## APZ42_029134 Heterogeneous nuclear ribonucleoprotein D, Daphnia magna [A0A0P6E9D4]

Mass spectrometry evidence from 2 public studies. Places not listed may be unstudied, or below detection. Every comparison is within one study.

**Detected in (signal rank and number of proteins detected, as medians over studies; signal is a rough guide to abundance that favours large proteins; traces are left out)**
whole body	#740 of 4400 (1 study)
gut	#1000 of 5000 (1 study)
whole organism	#800 of 2300 (1 study)